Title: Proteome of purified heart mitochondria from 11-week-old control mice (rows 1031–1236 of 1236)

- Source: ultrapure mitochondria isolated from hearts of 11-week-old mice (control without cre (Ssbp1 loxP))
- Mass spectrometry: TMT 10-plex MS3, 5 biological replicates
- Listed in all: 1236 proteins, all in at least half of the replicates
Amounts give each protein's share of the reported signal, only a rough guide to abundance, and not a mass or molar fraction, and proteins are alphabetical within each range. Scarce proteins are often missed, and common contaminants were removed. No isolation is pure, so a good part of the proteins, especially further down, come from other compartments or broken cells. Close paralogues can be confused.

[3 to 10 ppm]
gene	protein_name	annotated_in
Abhd18	Protein ABHD18	secreted
Adck1	AarF domain-containing protein kinase 1	mitochondrion
Anxa2	Annexin A2	secreted and extracellular space
Apoa4	Apolipoprotein A-IV	secreted
Arfgap2	ADP-ribosylation factor GTPase-activating protein 2	cytoplasm and Golgi
Arpp19/Ensa	cAMP-regulated phosphoprotein 19	cytoplasm
Atp1b1	Sodium/potassium-transporting ATPase subunit beta-1	cell membrane and apical cell membrane
Atpsckmt	ATP synthase subunit C lysine N-methyltransferase	mitochondrion
Bin2	Bridging integrator 2	cytoplasm and cell projection
Btf3	Transcription factor BTF3	cytoplasm and nucleus
Calr	Calreticulin	endoplasmic reticulum and cytoplasm
Capza2/Capza1	F-actin-capping protein subunit alpha-2	
Ccdc124	Coiled-coil domain-containing protein 124	cytoplasm and cytoskeleton
Cdh13	Cadherin-13	cell membrane and cytoplasm
Cdk5rap1	Mitochondrial tRNA methylthiotransferase CDK5RAP1	mitochondrion
Clip1	CAP-Gly domain-containing linker protein 1	cytoplasm and cytoskeleton
Cma1	Chymase	secreted and cytoplasmic granule
Coa5	Cytochrome c oxidase assembly factor 5	
Coasy	Bifunctional coenzyme A synthase	cytoplasm and mitochondrion
Col1a2	Collagen alpha-2(I) chain	secreted and extracellular space
Col6a1	Collagen alpha-1(VI) chain	secreted and extracellular space
Col6a2	Collagen alpha-2(VI) chain	secreted and extracellular space
Cox6a1	Cytochrome c oxidase subunit 6A1, mitochondrial	mitochondrion
Cpq	Carboxypeptidase Q	endoplasmic reticulum and Golgi
Cstb	Cystatin-B	cytoplasm
Ddx19a	ATP-dependent RNA helicase DDX19A	cytoplasm and nucleus
Diablo	Diablo IAP-binding mitochondrial protein	mitochondrion and cytoplasm
Dmac2	Distal membrane-arm assembly complex protein 2	mitochondrion
Dnah17	Dynein axonemal heavy chain 17	cytoplasm and cytoskeleton
Dnajb2/Dnajb6	DnaJ homolog subfamily B member 2	cytoplasm and nucleus
Dnm1l	Dynamin-1-like protein	cytoplasm and cytosol
Dnm2	Dynamin-2	cytoplasm and cytoskeleton
Dtd1	D-aminoacyl-tRNA deacylase 1	nucleus and cytoplasm
Dync1li1	Cytoplasmic dynein 1 light intermediate chain 1	cytoplasm and chromosome
Ehd2	EH domain-containing protein 2	cell membrane and membrane
Eif4b	Eukaryotic translation initiation factor 4B	
Emd	Emerin	nucleus
Erp29	Endoplasmic reticulum resident protein 29	endoplasmic reticulum and melanosome
Fgb	Fibrinogen beta chain	secreted
Fkbp1a	Peptidyl-prolyl cis-trans isomerase FKBP1A	cytoplasm and cytosol
Flot2	Flotillin-2	cell membrane and membrane
Glyr1	Cytokine-like nuclear factor N-PAC	nucleus and chromosome
Gsn	Gelsolin	cytoplasm and cytoskeleton
Hnrnpa1	Heterogeneous nuclear ribonucleoprotein A1	nucleus and cytoplasm
Hnrnph2/Hnrnph1	Heterogeneous nuclear ribonucleoprotein H2	nucleus and nucleoplasm
Hnrnpl	Heterogeneous nuclear ribonucleoprotein L	nucleus and nucleoplasm
Hspb7	Heat shock protein beta-7	cytoplasm and nucleus
Lamb1	Laminin subunit beta-1	secreted and extracellular space
Ldha	L-lactate dehydrogenase A chain	cytoplasm
Lpp	Lipoma-preferred partner homolog	nucleus and cytoplasm
Mapt	Microtubule-associated protein tau	cytoplasm and cytosol
Mcrip2	MAPK regulated corepressor interacting protein 2	cytoplasm and stress granule
Mdp1	Magnesium-dependent phosphatase 1	
Micos10	MICOS complex subunit Mic10	mitochondrion
Mief1	Mitochondrial dynamics protein MID51	mitochondrion
Mtg1	Mitochondrial ribosome-associated GTPase 1	mitochondrion
Mthfd1	C-1-tetrahydrofolate synthase, cytoplasmic	cytoplasm
Mtpap	Poly(A) RNA polymerase, mitochondrial	cytoplasm and mitochondrion
Mtus1	Microtubule-associated tumor suppressor 1 homolog	mitochondrion and Golgi
Myl4	Myosin light chain 4	
Nars2	Asparaginyl-tRNA synthetase	mitochondrion
Neb	Nebulin	
Nt5c3a	Cytosolic 5'-nucleotidase 3A	cytoplasm
Nucb1	Nucleobindin-1	Golgi and cytoplasm
Nudt19	Acyl-coenzyme A diphosphatase NUDT19	peroxisome
Pa2g4	Proliferation-associated protein 2G4	cytoplasm and nucleus
Pacsin3	Protein kinase C and casein kinase II substrate protein 3	cytoplasm and cell membrane
Pak2	Serine/threonine-protein kinase PAK 2	cytoplasm and nucleus
Pars2	Probable proline--tRNA ligase, mitochondrial	mitochondrion
Pdia4	Protein disulfide-isomerase A4	endoplasmic reticulum and melanosome
Pdk3	[Pyruvate dehydrogenase (acetyl-transferring)] kinase isozyme 3, mitochondrial	mitochondrion
Pet100	Protein PET100 homolog, mitochondrial	membrane and mitochondrion
Pkp2	Plakophilin-2	nucleus and cell junction
Pnpo	Pyridoxine-5'-phosphate oxidase	
Ppp1r12a	Protein phosphatase 1 regulatory subunit 12A	cytoplasm and cytoskeleton
Psmd9	26S proteasome non-ATPase regulatory subunit 9	
Ptcd1	Pentatricopeptide repeat-containing protein 1, mitochondrial	mitochondrion
Ptrh1	Probable peptidyl-tRNA hydrolase	
Purb	Transcriptional regulator protein Pur-beta	nucleus
Q3U595	Synaptic plasticity regulator PANTS	synapse and synaptic cleft
Q9CWB7	Glutaredoxin-like protein C5orf63 homolog	
Rab24	Ras-related protein Rab-24	cytoplasm and cytosol
Ran	GTP-binding nuclear protein Ran	nucleus and cytoplasm
Rars1	Arginine--tRNA ligase, cytoplasmic	cytoplasm and cytosol
Rhoa	Transforming protein RhoA	cell membrane and cytoplasm
Rpl34	Large ribosomal subunit protein eL34	cytoplasm and cytosol
Rpl36	Large ribosomal subunit protein eL36	cytoplasm and cytosol
Rpl37a	Large ribosomal subunit protein eL43	cytoplasm
Rpn1	Dolichyl-diphosphooligosaccharide--protein glycosyltransferase subunit 1	endoplasmic reticulum
Rps26	Small ribosomal subunit protein eS26	cytoplasm and cytosol
Rpsa	Small ribosomal subunit protein uS2	cell membrane and cytoplasm
Sfxn3	Sideroflexin-3	mitochondrion
Sh3glb1	Endophilin-B1	cytoplasm and Golgi
Slc25a34	Solute carrier family 25 member 34	mitochondrion
Snapc4	snRNA-activating protein complex subunit 4	nucleus
Snx2	Sorting nexin-2	early endosome membrane and cell projection
Spata31h1	SPATA31 subfamily H member 1	
Stard7	StAR-related lipid transfer protein 7, mitochondrial	mitochondrion
Stx17	Syntaxin-17	endoplasmic reticulum and smooth endoplasmic reticulum membrane
Tagln2	Transgelin-2	
Tfb2m	Dimethyladenosine transferase 2, mitochondrial	mitochondrion
Tmem177	Transmembrane protein 177	mitochondrion
Tomm34	Mitochondrial import receptor subunit TOM34	cytoplasm and mitochondrion
Trak2	Trafficking protein, kinesin binding 2	
Ube2n	Ubiquitin-conjugating enzyme E2 N	nucleus and cytoplasm
Ucp3	Putative mitochondrial transporter UCP3	mitochondrion
Xpnpep3	Xaa-Pro aminopeptidase 3	mitochondrion and cytoplasm

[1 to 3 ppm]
gene_name	name	annotated_in
Aamdc	Mth938 domain-containing protein	cytoplasm
Acox1	Peroxisomal acyl-coenzyme A oxidase 1	peroxisome
Alyref/Alyref2	THO complex subunit 4	nucleus and cytoplasm
Antkmt	Adenine nucleotide translocase lysine N-methyltransferase	mitochondrion
Anxa5	Annexin A5	
Apoc3	Apolipoprotein C-III	secreted
Armc10	Armadillo repeat-containing protein 10	endoplasmic reticulum and mitochondrion
Arpc5l	Actin-related protein 2/3 complex subunit 5-like protein	cytoplasm and cytoskeleton
As3mt	Arsenite methyltransferase	cytoplasm and cytosol
Bgn	Biglycan	secreted and extracellular space
Cav1	Caveolin-1	Golgi and cell membrane
Clint1	Clathrin interactor 1	cytoplasm and perinuclear region
Cnpy2	Protein canopy homolog 2	endoplasmic reticulum
Coq8b	Atypical kinase COQ8B, mitochondrial	mitochondrion and cytoplasm
Cpa3	Mast cell carboxypeptidase A	cytoplasmic vesicle and secretory vesicle
Ctsc	Dipeptidyl peptidase 1	lysosome
Cux1	Homeobox protein cut-like 1	nucleus
Dync1i2	Cytoplasmic dynein 1 intermediate chain 2	cytoplasm and cytoskeleton
Eef1g	Elongation factor 1-gamma	
Fyco1	FYVE and coiled-coil domain-containing protein 1	cytoplasmic vesicle and autophagosome
Gdi2/Gdi1	Rab GDP dissociation inhibitor beta	cytoplasm and membrane
Golga2	Golgin subfamily A member 2	Golgi and endoplasmic reticulum
Golgb1	Golgin B1	
Gpsm1	G-protein-signaling modulator 1	cytoplasm and cytosol
Kpnb1	Importin subunit beta-1	cytoplasm and nucleus
Limch1	LIM and calponin homology domains-containing protein 1	cytoplasm and cytoskeleton
Lmcd1	LIM and cysteine-rich domains protein 1	cytoplasm and nucleus
Lpl	Lipoprotein lipase	cell membrane and secreted
Luc7l2/Luc7l	Putative RNA-binding protein Luc7-like 2	nucleus and nucleoplasm
Mif	Macrophage migration inhibitory factor	secreted and cytoplasm
Nceh1	Neutral cholesterol ester hydrolase 1	cell membrane and microsome
Ndrg2	Protein NDRG2	cytoplasm and perinuclear region
Nsun4	5-cytosine rRNA methyltransferase NSUN4	mitochondrion
Pabpc4	Polyadenylate-binding protein	
Phpt1	14 kDa phosphohistidine phosphatase	cytoplasm
Polg	DNA polymerase subunit gamma-1	mitochondrion
Prelid3b	PRELI domain containing protein 3B	
Prkar1a	cAMP-dependent protein kinase type I-alpha regulatory subunit	cell membrane
Psma1	Proteasome subunit alpha type-1	cytoplasm and nucleus
Psmc3	26S proteasome regulatory subunit 6A	cytoplasm and nucleus
Q8BN57	Protein C3orf33 homolog	membrane
Rock2	Rho-associated protein kinase 2	cytoplasm and cell membrane
Romo1	Reactive oxygen species modulator 1	mitochondrion
Rplp1	Large ribosomal subunit protein P1	
Rpn2	Dolichyl-diphosphooligosaccharide--protein glycosyltransferase subunit 2	endoplasmic reticulum
Rtn4	Reticulon-4	endoplasmic reticulum and cell membrane
Sardh	Sarcosine dehydrogenase, mitochondrial	mitochondrion
Septin11	Septin-11	cytoplasm and cytoskeleton
Septin2	Septin-2	cytoplasm and cytoskeleton
Sfxn1	Sideroflexin-1	mitochondrion
Slk	STE20-like serine/threonine-protein kinase	cytoplasm
Sorbs1	Sorbin and SH3 domain-containing protein 1	cell junction and adherens junction
Syncrip	Heterogeneous nuclear ribonucleoprotein Q	nucleus and nucleoplasm
Tbrg4	FAST kinase domain-containing protein 4	mitochondrion
Tgm2	Protein-glutamine gamma-glutamyltransferase 2	cytoplasm and cytosol
Tmod1	Tropomodulin-1	cytoplasm and cytoskeleton
Top3a	DNA topoisomerase 3-alpha	mitochondrion
Ttc19	Tetratricopeptide repeat protein 19, mitochondrial	mitochondrion
Tubb5/Tubb2b	Tubulin beta-5 chain	cytoplasm and cytoskeleton
Txlnb	Beta-taxilin	
Ubap2l	Ubiquitin-associated protein 2-like	nucleus and chromosome
Vars1	Valine--tRNA ligase	
Vwa5a	von Willebrand factor A domain-containing protein 5A	
Ywhah	14-3-3 protein eta	cytoplasm

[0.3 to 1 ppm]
symbol	protein_name	annotated_in
Anxa1	Annexin A1	nucleus and cytoplasm
Apob	Apolipoprotein B-100	cytoplasm and secreted
Cap1	Adenylyl cyclase-associated protein 1	cell membrane
Cct8	T-complex protein 1 subunit theta	cytoplasm and cytoskeleton
Comtd1	Catechol O-methyltransferase domain-containing protein 1	membrane
Cops8	COP9 signalosome complex subunit 8	cytoplasm and nucleus
Dync1li2	Cytoplasmic dynein 1 light intermediate chain 2	cytoplasm and cytoskeleton
Efhd2	EF-hand domain-containing protein D2	membrane raft
Eif4g1	Eukaryotic translation initiation factor 4 gamma 1	cytoplasm and nucleus
Eprs1	Bifunctional glutamate/proline--tRNA ligase	cytoplasm and cytosol
Esyt1	Extended synaptotagmin-1	endoplasmic reticulum and cell membrane
Flot1	Flotillin-1	cell membrane and endosome
G3bp1	Ras GTPase-activating protein-binding protein 1	cytoplasm and cytosol
Golga3	Golgin subfamily A member 3	cytoplasm and Golgi
Got1	Aspartate aminotransferase, cytoplasmic	cytoplasm
Gpi	Glucose-6-phosphate isomerase	cytoplasm and secreted
Gtpbp10	GTP-binding protein 10	nucleus and nucleolus
Higd1a	HIG1 domain family member 1A, mitochondrial	mitochondrion
Lgals3	Galectin-3	cytoplasm and nucleus
Lman1	Protein ERGIC-53	endoplasmic reticulum and Golgi
Mrpl10	Large ribosomal subunit protein uL10m	mitochondrion
Mtnap1	Mitochondrial nucleoid-associated protein 1	mitochondrion
Nln	Neurolysin, mitochondrial	mitochondrion and cytoplasm
Pdlim1	PDZ and LIM domain protein 1	cytoplasm and cytoskeleton
Ppt1	Palmitoyl-protein thioesterase 1	lysosome and secreted
Q6PIU9	Uncharacterized protein FLJ45252 homolog	
Rab8b	Ras-related protein Rab-8B	cell membrane and cytoplasmic vesicle
Rbm3	RNA-binding protein 3	nucleus and cytoplasm
Sfpq	Splicing factor, proline- and glutamine-rich	nucleus and cytoplasm
Smap2	Stromal membrane-associated protein 2	cytoplasm
Synpo2l	Synaptopodin 2-like protein	cytoplasm and cytoskeleton
Tspear	Thrombospondin-type laminin G domain and EAR repeat-containing protein	secreted and cell surface
Ung	Uracil-DNA glycosylase	mitochondrion and nucleus

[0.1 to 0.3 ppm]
symbol	name	annotated_in
Dctn1	Dynactin subunit 1	cytoplasm and cytoskeleton
Golga5	Golgin subfamily A member 5	Golgi